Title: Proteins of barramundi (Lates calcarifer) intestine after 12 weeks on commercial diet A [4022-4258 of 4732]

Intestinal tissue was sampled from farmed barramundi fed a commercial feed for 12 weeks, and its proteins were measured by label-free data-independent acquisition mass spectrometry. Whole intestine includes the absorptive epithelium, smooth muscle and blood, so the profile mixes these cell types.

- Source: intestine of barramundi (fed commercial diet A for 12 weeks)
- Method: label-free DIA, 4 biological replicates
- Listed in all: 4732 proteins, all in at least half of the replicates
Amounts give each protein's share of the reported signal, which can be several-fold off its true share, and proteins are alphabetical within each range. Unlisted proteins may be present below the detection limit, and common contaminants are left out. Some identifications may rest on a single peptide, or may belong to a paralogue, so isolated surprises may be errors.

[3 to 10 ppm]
- A0A4W6BKJ4 TROVE domain-containing protein
- A0A4W6BMI4 G domain-containing protein
- A0A4W6BR06 1-phosphatidylinositol 4-kinase (EC 2.7.1.67)
- A0A4W6BXZ3 Peptidase S1 domain-containing protein
- A0A4W6BZI0 Lysine (K)-specific demethylase 4A, genome duplicate b
- A0A4W6C2L2 Cadherin domain-containing protein
- A0A4W6C6H0 Selenoprotein J
- A0A4W6C980 Phospholipid-transporting ATPase (EC 7.6.2.1)
- A0A4W6C9X1 C-type lectin domain-containing protein
- A0A4W6CKX2 Ig-like domain-containing protein
- A0A4W6CMG2 Plakophilin 2
- A0A4W6CNS2 Cytidine deaminase (EC 3.5.4.5) (Cytidine aminohydrolase)
- A0A4W6CPC9 Cytochrome P450, family 3, subfamily A, polypeptide 65
- A0A4W6CRG6 ATP-binding cassette, sub-family G (WHITE), member 2c
- A0A4W6CWF0 Protein transport protein sec16
- A0A4W6CWH6 AIG1-type G domain-containing protein
- A0A4W6CWQ1 Cytohesin 4b
- A0A4W6D8Y9 DH domain-containing protein
- A0A4W6D9S6 non-specific serine/threonine protein kinase (EC 2.7.11.1)
- A0A4W6DFL0 Tropomyosin 3
- A0A4W6DFN6 Apple domain-containing protein
- A0A4W6DUZ8 Sema domain-containing protein
- A0A4W6DV11 Complement component c3a, duplicate 5
- A0A4W6EAV4 Ribonuclease II/R domain-containing protein
- A0A4W6EHL6 NACHT domain-containing protein
- A0A4W6EL73 Si:ch73-142c19.1
- A0A4W6F244 Ig-like domain-containing protein
- A0A4W6F611 Cytochrome P450 2K1-like
- A0A4W6F776 Focadhesin
- A0A4W6F7S1 Desmoplakin SH3 domain-containing protein
- A0A4W6FEH9 NACHT domain-containing protein
- A0A4W6FLA5 Uncharacterized protein
- A0A4W6FUV6 Ammonium transporter AmtB-like domain-containing protein
- A0A4W6G1C3 Poly [ADP-ribose] polymerase
- A0A4W6G739 Plexin C1
- AAMDC Adipogenesis associated, Mth938 domain containing
- AAMP Angio-associated, migratory cell protein
- ABCC4 ATP-binding cassette, sub-family C (CFTR/MRP), member 4
- ABHD17A Abhydrolase domain containing 17A, depalmitoylase
- ACBD6 Acyl-CoA-binding domain-containing protein 6
- AGRN Agrin
- akap1b A kinase (PRKA) anchor protein 1b
- ANAPC1 Anaphase promoting complex subunit 1
- ANKRD13A Ankyrin repeat domain 13A
- ANO6 Anoctamin
- arhgap17b Rho GTPase activating protein 17b
- ARMC1 Armadillo repeat-containing protein 1
- ARMC8 Armadillo repeat-containing protein 8
- ARSB Arylsulfatase B
- ASCC3 Activating signal cointegrator 1 complex subunit 3
- ATP6V1D V-type proton ATPase subunit D (V-type proton ATPase subunit d) (Vacuolar proton pump subunit D)
- atp6v1e1a ATPase H+ transporting V1 subunit E1a
- ATP8A1 Phospholipid-transporting ATPase (EC 7.6.2.1)
- ATPAF2 ATP synthase mitochondrial F1 complex assembly factor 2
- bag1 BAG family molecular chaperone regulator 1
- BCS1L Mitochondrial chaperone BCS1 (BCS1-like protein)
- BNIP2 BCL2 interacting protein 2
- C12orf57 Protein C10
- C2CD2 C2 calcium dependent domain containing 2
- calcoco2 SKICH domain-containing protein
- CCDC25 Coiled-coil domain-containing protein 25
- ccl20a.3 C-C motif chemokine
- CCNT1 Cyclin T1
- CDK2AP2 Cyclin-dependent kinase 2-associated protein
- CHD1 DNA helicase (EC 3.6.4.12)
- chmp1a Charged multivesicular body protein 1a (Chromatin-modifying protein 1a)
- CLNS1A Methylosome subunit pICln (Chloride conductance regulatory protein ICln)
- cmc1 COX assembly mitochondrial protein
- CNOT11 CCR4-NOT transcription complex subunit 11
- CNOT9 CCR4-NOT transcription complex subunit 9 (Cell differentiation protein RQCD1 homolog)
- COG5 Conserved oligomeric Golgi complex subunit 5
- COMMD3 COMM domain-containing protein 3
- commd6 COMM domain-containing protein 6
- CPA1 Carboxypeptidase A1 (pancreatic)
- CPSF3 Cleavage and polyadenylation specific factor 3
- CRBN Protein cereblon
- CUL4B Cullin 4B
- CXADR CXADR Ig-like cell adhesion molecule
- DAZAP1 DAZ associated protein 1
- DCAF7 DDB1 and CUL4 associated factor 7
- DDX18 ATP-dependent RNA helicase (EC 3.6.4.13)
- DFFA DNA fragmentation factor, alpha polypeptide
- DHX16 RNA helicase (EC 3.6.4.13)
- DIS3L2 DIS3-like exonuclease 2 (EC 3.1.13.-)
- dlg1b Disks large homolog 1
- DNAJA3 DnaJ heat shock protein family (Hsp40) member A3b
- DNAJC8 DnaJ (Hsp40) homolog, subfamily C, member 8
- DOCK1 Dedicator of cytokinesis 1
- dpf2 Double PHD fingers 2
- ECE1 Endothelin-converting enzyme 1 (EC 3.4.24.71)
- EEF2K Eukaryotic elongation factor 2 kinase (EC 2.7.11.20)
- EFR3A EFR3 homolog A (S. cerevisiae)
- EIF2B1 Translation initiation factor eIF2B subunit alpha (eIF2B GDP-GTP exchange factor subunit alpha)
- EIF4G3 Eukaryotic translation initiation factor 4 gamma 3
- ENDOG Endonuclease (EC 3.1.30.-)
- ENOSF1 L-fuconate dehydratase (EC 4.2.1.68)
- ENPP4 bis(5'-adenosyl)-triphosphatase (EC 3.6.1.29) (AP3A hydrolase) (Ectonucleotide pyrophosphatase/phosphodiesterase family member 4)
- ENTPD1 Ectonucleoside triphosphate diphosphohydrolase 1
- epn1a Epsin 1a
- EPN2 Epsin 2
- EXOSC2 Exosome component 2
- FAM114A1 Family with sequence similarity 114 member A1
- fam210b Family with sequence similarity 210 member B
- FARP2 FERM, ARH/RhoGEF and pleckstrin domain protein 2
- FKBP11 peptidylprolyl isomerase (EC 5.2.1.8)
- FKBP9 peptidylprolyl isomerase (EC 5.2.1.8)
- FRYL Furry homolog, like
- FUBP3 Far upstream element (FUSE) binding protein 3
- FYCO1 FYVE and coiled-coil domain autophagy adaptor 1
- FYN Tyrosine-protein kinase (EC 2.7.10.2)
- galnt6 Polypeptide N-acetylgalactosaminyltransferase (EC 2.4.1.-) (Protein-UDP acetylgalactosaminyltransferase)
- GBGT1 Globoside alpha-1,3-N-acetylgalactosaminyltransferase 1 (FORS blood group)
- gimap4 AIG1-type G domain-containing protein
- GNB2 Guanine nucleotide binding protein (G protein), beta polypeptide 2
- gpd1l Glycerol-3-phosphate dehydrogenase
- GPHN MoaB/Mog domain-containing protein
- GPX7 Glutathione peroxidase
- GSTZ1 maleylacetoacetate isomerase (EC 5.2.1.2)
- HEBP2 Heme binding protein 2
- HSD17B8 Hydroxysteroid (17-beta) dehydrogenase 8
- HSPA12A Heat shock protein 12A
- IKBKB IkappaB kinase (EC 2.7.11.10)
- il4i1 Amine oxidase (EC 1.4.3.-)
- INTS1 Integrator complex subunit 1
- INTS10 Integrator complex subunit 10
- INTS2 Integrator complex subunit 2
- IREB2 Iron-responsive element-binding protein 2
- IRF6 Interferon regulatory factor 6
- KIF1C Kinesin-like protein
- KIF7 Kinesin family member 7
- LARP4B La ribonucleoprotein 4B
- LARP7 La-related protein 7 (La ribonucleoprotein domain family member 7)
- LETM2 Leucine zipper and EF-hand containing transmembrane protein 2
- LOC108880801 Syntaxin 10
- LOC108881412 Guanine nucleotide-binding protein subunit alpha
- LOC108882124 Protein phosphatase 4, regulatory subunit 2a
- LOC108890704 Deoxynucleotidyltransferase terminal-interacting protein 1 (Terminal deoxynucleotidyltransferase-interacting factor 1)
- LOC108891678 Charged multivesicular body protein 4Bb
- LOC108892317 Pyrin domain-containing protein
- LOC108892826 Potassium voltage-gated channel, subfamily H (eag-related), member 3
- LOC108900334 Aldehyde dehydrogenase
- lpxn Transforming growth factor beta-1-induced transcript 1 protein (Hydrogen peroxide-inducible clone 5 protein)
- LYN Tyrosine-protein kinase (EC 2.7.10.2)
- MAIP1 Matrix AAA peptidase interacting protein 1
- MAP1LC3A Microtubule-associated protein 1 light chain 3 alpha
- MAP4K1 Mitogen-activated protein kinase kinase kinase kinase 1 (EC 2.7.11.1)
- MAPKAP1 Target of rapamycin complex 2 subunit MAPKAP1 (Mitogen-activated protein kinase 2-associated protein 1) (Stress-activated map kinase-interacting protein 1)
- MARCHF5 E3 ubiquitin-protein ligase MARCHF5
- MARS2 Methionine--tRNA ligase, mitochondrial (EC 6.1.1.10) (Methionyl-tRNA synthetase 2) (Mitochondrial methionyl-tRNA synthetase)
- MEN1 Menin
- MGAT1 Alpha-1,3-mannosyl-glycoprotein 2-beta-N-acetylglucosaminyltransferase
- MLST8 Target of rapamycin complex subunit lst8 (TORC subunit lst8)
- mrps27 Mitochondrial ribosomal protein S27
- MTA3 Metastasis associated 1 family, member 3
- MTFP1 Mitochondrial fission process protein 1 (Mitochondrial 18 kDa protein)
- mvb12bb Multivesicular body subunit 12Bb
- NAPRT Nicotinate phosphoribosyltransferase (EC 6.3.4.21)
- ND2 NADH-ubiquinone oxidoreductase chain 2 (EC 7.1.1.2)
- NDC1 Nucleoporin NDC1 (Transmembrane protein 48)
- NDRG2 Protein NDRG2
- NGLY1 Peptide-N(4)-(N-acetyl-beta-glucosaminyl)asparagine amidase (EC 3.5.1.52) (N-glycanase 1) (Peptide:N-glycanase)
- NLRX1 NLR family member X1
- NOL11 Nucleolar protein 11
- NR3C1 Glucocorticoid receptor (Nuclear receptor subfamily 3 group C member 1)
- NSMAF Neutral sphingomyelinase activation associated factor
- nt5c2a Cytosolic purine 5'-nucleotidase (EC 2.7.1.77) (EC 3.1.3.5) (EC 3.1.3.99) (Cytosolic nucleoside phosphotransferase 5'N)
- NUDT12 NAD-capped RNA hydrolase NUDT12 (EC 3.6.1.22) (NADH pyrophosphatase NUDT12) (Nucleoside diphosphate-linked moiety X motif 12)
- NUDT2 Bis(5'-nucleosyl)-tetraphosphatase [asymmetrical]
- PARS2 proline--tRNA ligase (EC 6.1.1.15) (Prolyl-tRNA synthetase)
- PHOSPHO2 Phosphatase, orphan 2
- PI4K2A Phosphatidylinositol 4-kinase type 2 (EC 2.7.1.67)
- PIGK GPI-anchor transamidase (Phosphatidylinositol-glycan biosynthesis class K protein)
- PIK3C3 Phosphatidylinositol 3-kinase catalytic subunit type 3 (EC 2.7.1.137)
- PPP2R5D Serine/threonine protein phosphatase 2A regulatory subunit
- PRKCH Protein kinase C (EC 2.7.11.13)
- pvalb3 Parvalbumin
- pycard PYD and CARD domain containing
- RAB35 RAB35, member RAS oncogene family b
- RAB3D RAB3D, member RAS oncogene family
- RABEP1 Rabaptin, RAB GTPase binding effector protein 1
- RALB small monomeric GTPase (EC 3.6.5.2)
- RAP2C small monomeric GTPase (EC 3.6.5.2)
- rb1 Retinoblastoma 1
- RBBP5 Retinoblastoma binding protein 5
- rgs18 Regulator of G protein signaling 18
- RIMOC1 Rab7a interacting mon1-ccz1 complex subunit 1
- rnaset2 Ribonuclease T2
- RUFY1 RUN and FYVE domain containing 1
- SCAMP3 Secretory carrier-associated membrane protein (Secretory carrier membrane protein)
- SELENOO Selenoprotein O
- serpinh2 Serine (or cysteine) peptidase inhibitor, clade H, member 2
- SH2D1A SH2 domain containing 1A
- si:ch211-107o10.3 NADP-retinol dehydrogenase
- si:ch211-175m2.5 Si:ch211-175m2.5
- si:ch211-286o17.1 Si:ch211-286o17.1
- si:dkey-12j5.1 Si:dkey-12j5.1
- SIPA1 Signal-induced proliferation-associated 1
- SIRT3 Sirtuin 3
- SLC12A2 Solute carrier family 12 member 2
- SLC43A2 Large neutral amino acids transporter small subunit 4 (L-type amino acid transporter 4) (Solute carrier family 43 member 2)
- SLC6A9 Transporter
- SLMAP Sarcolemma associated protein a
- SMUG1 Single-strand-selective monofunctional uracil-DNA glycosylase 1
- SMURF2 E3 ubiquitin-protein ligase (EC 2.3.2.26)
- SPAG7 Sperm-associated antigen 7 homolog
- SPCS1 Signal peptidase complex subunit 1 (Microsomal signal peptidase 12 kDa subunit)
- STAM2 Signal transducing adaptor molecule 2
- STUB1 E3 ubiquitin-protein ligase CHIP (EC 2.3.2.27) (RING-type E3 ubiquitin transferase CHIP)
- STXBP1 Syntaxin-binding protein 1 (Protein unc-18 homolog 1) (Protein unc-18 homolog A)
- SWAP70 Switching B cell complex subunit SWAP70b
- TANGO2 Transport and golgi organization 2 homolog (Drosophila)
- TATDN3 TatD DNase domain containing 3
- TBC1D24 TBC1 domain family member 24
- TEX10 Testis expressed 10
- TNFAIP8L1 Tumor necrosis factor alpha-induced protein 8-like protein 1
- TOE1 Target of EGR1, exonuclease
- TPRKB Tp53rk binding protein
- TRNT1 tRNA nucleotidyl transferase, CCA-adding, 1
- TSN Translin (Component 3 of promoter of RISC)
- TSPAN14 Tetraspanin
- TUBGCP3 Tubulin, gamma complex associated protein 3
- UACA Uveal autoantigen with coiled-coil domains and ankyrin repeats
- UBFD1 Ubiquitin family domain containing 1
- USP24 Ubiquitin specific peptidase 24
- USP8 ubiquitinyl hydrolase 1 (EC 3.4.19.12)
- VPS18 Vacuolar protein sorting-associated protein 18 homolog
- VPS33A Vacuolar protein sorting-associated protein 33A
- VPS37B VPS37B subunit of ESCRT-I a
- VPS39 VPS39 subunit of HOPS complex
- WDR33 WD repeat domain 33
- WDR70 WD repeat-containing protein 70
- WDR81 WD repeat domain 81
- zbedx BED-type domain-containing protein
- ZC3HC1 Zinc finger, C3HC-type containing 1
- ZFPL1 Zinc finger protein-like 1
- zgc:152891 Hydroperoxide isomerase ALOXE3
- zgc:194242 Uncharacterized methyltransferase YdaC